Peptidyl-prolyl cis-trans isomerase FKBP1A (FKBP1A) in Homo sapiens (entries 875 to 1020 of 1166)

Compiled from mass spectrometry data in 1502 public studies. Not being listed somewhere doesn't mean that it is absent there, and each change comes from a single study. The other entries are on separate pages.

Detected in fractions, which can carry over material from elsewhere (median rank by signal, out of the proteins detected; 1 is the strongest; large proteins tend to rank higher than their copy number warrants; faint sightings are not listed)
- HaCaT cells, culture medium — rank 190 of 980 (2 studies, 150 to 240)
- brain, extracellular matrix — rank 220 of 1200 (1 study)
- dental pulp stem cells, culture medium — rank 300 of 2300 (1 study)
- bone marrow mesenchymal stromal cells, culture medium — rank 280 of 1900 (1 study)
- BLaER1 cells, chromatin — rank 440 of 4800 (1 study)
- KG-1a cells, SMA-resistant membranes — rank 330 of 2700 (1 study)
- ARPE-19 cells, extracellular vesicles — rank 270 of 1700 (1 study)
- cardiac progenitor cells, extracellular vesicles — rank 210 of 1100 (2 studies, 81 to 350)
- umbilical vein endothelial cells, mitochondria (Homo sapiens with Acinetobacter baumannii) — rank 330 of 2600 (1 study)
- amniotic mesenchymal stem cells, culture medium — rank 200 of 970 (1 study)
- HD-MB03 cells, nucleus — rank 310 of 2200 (1 study)
- ASC52telo cells, extracellular vesicles — rank 410 of 3700 (1 study)
- endothelial cells, soluble fraction — rank 160 of 530 (1 study)
- MCF10A cells, extracellular vesicles — rank 270 of 1500 (2 studies, 250 to 300)
- MIA PaCa-2 cells, soluble fraction — rank 310 of 2000 (1 study)
- HPDE cells, culture medium — rank 310 of 2000 (1 study)
- bone marrow mesenchymal stem cells, culture medium — rank 210 of 870 (1 study)
- brain, total lysate — rank 240 of 1100 (1 study)
- NGP cells, plasma membrane — rank 550 of 5500 (1 study)
- MIA PaCa-2 cells, culture medium — rank 380 of 2600 (2 studies, 340 to 420)
- stem cells from human exfoliated deciduous teeth, culture medium — rank 340 of 2100 (1 study)
- SU-DHL-5 cells, chromatin — rank 440 of 3400 (1 study)
- PLB-985 cells, extracellular vesicles — rank 300 of 1500 (1 study)
- BJAB cells, cell surface — rank 240 of 940 (1 study)
- HS-5 cells, culture medium — rank 340 of 1900 (1 study)
- pancreatic cancer cells, culture medium — rank 280 of 1300 (1 study)
- leukocyte- and platelet-rich fibrin, culture medium — rank 240 of 900 (1 study)
- brain microvascular endothelial cells, culture medium — rank 330 of 1700 (1 study)
- U937 cells, culture medium — rank 380 of 2100 (1 study)
- frontal cortex, sarkosyl-insoluble fraction — rank 380 of 2100 (1 study)
- PLB-985 cells, extracellular vesicles (Homo sapiens with Aspergillus fumigatus) — rank 320 of 1500 (1 study)
- blood, depleted of abundant proteins — rank 270 of 1100 (1 study)
- PC-3 cells, extracellular vesicles — rank 260 of 1000 (1 study)
- pancreatic stellate cells, culture medium — rank 390 of 2100 (1 study)
- WI-26 fibroblasts, culture medium — rank 380 of 2000 (1 study)
- mesenchymal stem cells, culture medium — rank 260 of 950 (1 study)
- MDA-MB-231 cells, extracellular vesicles — rank 380 of 1900 (3 studies, 140 to 460)
- Man-13 embryonic stem cells, culture medium — rank 410 of 2300 (1 study)
- pancreatic cancer cell lines, culture medium — rank 360 of 1800 (1 study)
- frontal cortex, high-speed pellet — rank 280 of 1100 (1 study)
- HEK293F cells, nucleus — rank 630 of 5100 (1 study)
- fibroblasts, mitochondria-enriched membranes — rank 500 of 3100 (1 study)
- HCT116 cells, cytoplasm — rank 490 of 3000 (2 studies, 450 to 540)
- Jurkat cells, extracellular vesicles — rank 580 of 4100 (2 studies, 370 to 790)
- trophectoderm stem cells, extracellular vesicles — rank 430 of 2300 (1 study)
- MDA-MB-231 cells, culture medium — rank 450 of 2300 (2 studies, 140 to 750)
- lung, insoluble fraction — rank 340 of 1400 (1 study)
- NLF cells, plasma membrane — rank 610 of 4300 (1 study)
- aorta, whole extract — rank 330 of 1200 (1 study)
- HEK293F cells, sucrose cushion pellet — rank 440 of 2000 (1 study)
- LN-308 cells, culture medium — rank 320 of 1100 (1 study)
- glioblastoma cells, culture medium — rank 470 of 2300 (2 studies, 340 to 590)
- urine, extracellular vesicles — rank 400 of 1600 (2 studies, 300 to 490)
- white matter, extracellular vesicles — rank 590 of 3500 (1 study)
- Jurkat cells, SMA-resistant membranes — rank 390 of 1500 (1 study)
- pancreatic cancer stem cells, culture medium — rank 380 of 1400 (1 study)
- C91/PL cells, virions (Homo sapiens with Human T-lymphotropic virus 1) — rank 480 of 2100 (1 study)
- platelets, secretome — rank 460 of 1900 (1 study)
- breast cancer cell lines, culture medium — rank 400 of 1500 (1 study)
- 16HBE14o- cells, microvesicles (Homo sapiens with Mycobacteroides abscessus) — rank 720 of 4500 (1 study)
- kidney organoids, cellular fraction — rank 720 of 4100 (1 study)
- HEK293T cells, mitochondria — rank 600 of 2800 (1 study)
- hippocampus, RIPA buffer extract — rank 730 of 4200 (1 study)
- HEK293F cells, microsomes — rank 670 of 3500 (1 study)
- amniotic fluid, extracellular vesicles — rank 670 of 3400 (3 studies, 290 to 820)
- liver, RIPA-soluble fraction — rank 540 of 2200 (1 study)
- DOK cells, migrasomes — rank 550 of 2300 (1 study)
- HNSCC cell lines, culture medium — rank 640 of 3000 (1 study)
- kidney organoids, extracellular matrix — rank 720 of 3500 (1 study)
- SH-SY5Y cells, plasma membrane — rank 820 of 4600 (1 study)
- HEK293T cells, microsomes — rank 910 of 5600 (1 study)
- brain, sarkosyl-insoluble fraction — rank 630 of 2500 (1 study)
- virions (Zaire ebolavirus with Homo sapiens) — rank 730 of 3300 (1 study)
- HEK293 cells, soluble fraction — rank 830 of 4300 (1 study)
- BEAS-2B cells, cytoplasm — rank 790 of 3800 (1 study)
- naive pluripotent stem cells, chromatin — rank 1000 of 5600 (1 study)
- HEK293 cells, nucleoplasm — rank 820 of 3700 (2 studies, 730 to 920)
- HBEC34-KT cells, culture medium — rank 1000 of 5000 (1 study)
- engineered vascular tissue, ECM-enriched extract (guanidine) — rank 1300 of 7800 (1 study)
- N/TERT keratinocytes, cell surface — rank 780 of 2800 (1 study)
- IMR-90 cells, soluble fraction — rank 1200 of 7100 (1 study)
- HUVEC, culture medium — rank 830 of 3100 (1 study)
- LAPC-4 cells, extracellular vesicles — rank 1100 of 5600 (1 study)
- HEK293 cells, mitochondria — rank 1300 of 7000 (2 studies, 890 to 1700)
- MDA-MB-231 cells, nucleus — rank 1100 of 4600 (1 study)
- angular gyrus, Sarkosyl-soluble fraction — rank 1100 of 4000 (1 study)
- HCT116 cells, membranes — rank 1100 of 3800 (1 study)
- NB-EBC1 cells, plasma membrane — rank 1300 of 5000 (1 study)
- neuroblastoma xenograft, plasma membrane — rank 1300 of 4400 (1 study)
- fibroblasts, cytosol (Homo sapiens with Murine respirovirus) — rank 1600 of 5900 (1 study)

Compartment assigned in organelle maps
- cytosol — U2OS cells, Flp-In 293 cells, HFFF2 cells, HEK293 cells, SGBS adipocytes, SGBS preadipocytes, iNeurons, HaCaT cells, A549 cells
- cytoplasm — MRC-5 cells, fibroblasts

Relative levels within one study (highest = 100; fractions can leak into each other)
- haematopoietic and lymphoid cancer cell lines 100, thyroid cancer cells 88, skin cancer cell lines 83, prostate cancer cell lines 58, down to bone cancer cell lines 31
- HBMEC/ciB cells plasma membrane 100, HBMEC/ciB cells crude membranes 98, hCMEC/D3 cells crude membranes 49, hCMEC/D3 cells plasma membrane 39
- HCC38 cells 100, BT-20 cells 71, HCC1143 cells 64, MDA-MB-157 cells 59, down to CAL-51 cells 41
- SUM185PE cells 100, MDA-MB-231 cells 97, HCC1937 cells 96, BT-549 cells 80, down to MDA-MB-453 cells 50
- liver sinusoidal endothelial cells 100, Kupffer cells 50, hepatic stellate cells 31, hepatocytes 13
- foreskin fibroblasts 100, embryoid bodies 75, induced pluripotent stem cells 57
- HT-29 cells 100, induced pluripotent stem cells 51, RKO cells 46
- ECRF24 cells 100, Caki-2 cells 31, ACHN cells 22, Caki-1 cells 22, down to A-498 cells 20
- NB4 cells 100, Kasumi-1 cells 97, KG-1 cells 94, SET-2 cells 92, down to ML-2 cells 22
- SH-4 cells 100, G-361 cells 94, RPMI-7951 cells 88, SK-MEL-3 cells 85, down to SK-MEL-1 cells 31
- TT cells 100, COR-L24 cells 75, KYSE-270 cells 37, SU.86.86 cells 35
- foreskin fibroblasts 100, 2102Ep cells 76, embryonic stem cells 30
- HUVEC 100, iPSC-derived endothelial cells 20, induced pluripotent stem cells 6
- fractions of trophectoderm stem cells: whole 100, extracellular vesicles 66, nanovesicles 8
- RPE1 cells 100, U2OS cells 56, HCT116 cells 39, HEK293T cells 35
- HLE cells 100, SNU-387 cells 92, HLF cells 71, HuH-6 cells 44, down to PLC/PRF/5 cells 20
- SK-MEL-147 cells 100, SK-MEL-2 cells 96, NCI-H1975 cells 64, A431 cells 62, down to NCI-H2030 cells 32
- Panc 10.05 cells 100, AsPC-1 cells 79, PANC-1 cells 77, HPAC cells 71, down to MIA PaCa-2 cells 49
- HLE cells 100, SNU-387 cells 92, HLF cells 71, PH5CH-LTm cells 56, down to PLC/PRF/5 cells 20
- GIN8 cells 100, GIN31 cells 96, astrocytes 45, GIN28 cells 35
- GIN8 cells membranes 100, GIN31 cells membranes 77, GIN28 cells membranes 36, astrocytes membranes 35
- ES-2 cells 100, JHOC-5 cells 88, KURAMOCHI cells 64, SK-OV-3 cells 57, down to NIH:OVCAR-3 cells 21
- red blood cells 100, reticulocytes 46, bone marrow reticulocytes 24
- fractions of neural stem cells: cytosol 100, whole 58, nucleus 24
- MDA-MB-231 cells 100, BT-549 cells 73, MCF10A cells 44
- fractions of HEK293T cells: whole 100, microsomes 67, REEP5-positive ER membrane vesicles 35

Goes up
- dBET6-resistant vs parental [human A1847 ovarian cancer cells]: 1.7-fold (n=4)
- doxycycline-induced EWSR1-FLI1 knockdown vs untreated [human A673 Ewing sarcoma cells with doxycycline-inducible EWSR1-FLI1 shRNA]: 1.5-fold (n=3)
- 24 h after induction vs uninduced, both DMSO vehicle [chromatin fraction of human BLaER1 cells]: 1.7-fold (n=3)
- activated platelet-rich plasma vs platelet-poor plasma [blood plasma fractions of elderly patients after depletion of abundant proteins]: 17-fold (n=32)
- 7 days storage vs immediate processing, citrate tube [large extracellular vesicles isolated from blood plasma of healthy adults]: 4.3-fold (n=3)
- BT-549 triple-negative breast cancer cells vs non-tumorigenic MCF-10A cells [human BT-549 breast cancer cells vs human MCF-10A breast epithelial cells]: 1.6-fold (n=9)
- SARS-CoV-2 infection (24 h) vs mock [human Calu-3 cells]: 1.5-fold (n=3)
- hESC-macrophage engraftment vs no macrophages, day 3 [engineered cardiac microtissues from human embryonic stem cell-derived cardiomyocytes and fibroblasts]: 1.7-fold (n=7)
- day 70 vs day 0 of differentiation [human cerebral organoids derived from stem cells]: 1.7-fold (n=4)
- day 120 vs day 0 of differentiation [human cerebral organoids derived from stem cells]: 1.6-fold (n=4)
- 96 h after BCR stimulation vs before stimulation [primary chronic lymphocytic leukemia B cells from peripheral blood of patients, cultured ex vivo]: 1.7-fold (n=6)
- L37AY40A mutant anastellin (30 µM, 24 h) vs untreated [conditioned basal media from primary human coronary artery smooth muscle cells]: 2.1-fold (n=3)
- cortical organoids (IDMA medium) vs undifferentiated iPSCs [10-week cortical organoids differentiated from human induced pluripotent stem cells vs human induced pluripotent stem cells (UCLiOO017-A-1 line)]: 3.4-fold (n=3)
- cortical organoids (BrainPhys medium) vs undifferentiated iPSCs [10-week cortical organoids differentiated from human induced pluripotent stem cells vs human induced pluripotent stem cells (UCLiOO017-A-1 line)]: 3.5-fold (n=3)
- CHIP knockout vs wild type, both with DMSO [human cultured cell line]: 1.5-fold (n=3)
- CHIP knockout vs wild type, both treated with 17-AAG [human cultured cell line]: 1.6-fold (n=3)
- orthochromatic stage vs polychromatophilic stage [FACS-sorted erythroid cells from in vitro differentiation of human CD34+ hematopoietic stem and progenitor cells]: 1.9-fold (n=4)
- invasive carcinoma vs FOXJ1-negative epithelium [laser-microdissected epithelial cells from human fallopian tube lesions and high-grade serous carcinoma]: 1.5-fold (n=6)
- CSC-enriched spheroids in serum-free 3D culture vs adherent parental cells in serum-containing medium [human HCT116 colorectal cancer cells]: 1.8-fold (n=3)
- HNF4A DNA-binding domain deletion vs wild type, at day 16 [immature hepatocytes (day 16 of differentiation) derived from human embryonic stem cells]: 2-fold (n=4)
- replicative senescent vs proliferative [NP-40-insoluble fraction of human IMR90 lung fibroblasts]: 1.5-fold (n=4)
- replicative senescent vs proliferative, both ATP-supplemented [NP-40-insoluble fraction of human IMR90 lung fibroblasts]: 1.6-fold (n=4)
- replicative senescent vs proliferative [total lysate of human IMR90 lung fibroblasts]: 1.5-fold (n=4)
- Inflachromene (5 days) vs untreated [proliferative early-passage human IMR90 lung fibroblasts]: 2.3-fold (n=3)
- differentiation time point 10 vs time point 1 [human iPSC-derived NGN2-induced glutamatergic neurons]: 2.4-fold (n=2)
- day 8 vs day 0 of neuronal differentiation [H9 human embryonic stem cells differentiating into induced neurons by NGN2 induction]: 1.5-fold (n=2)
- day 10 vs day 0 of neuronal differentiation [H9 human embryonic stem cells differentiating into induced neurons by NGN2 induction]: 1.7-fold (n=2)
- day 12 vs day 0 of neuronal differentiation [H9 human embryonic stem cells differentiating into induced neurons by NGN2 induction]: 1.7-fold (n=2)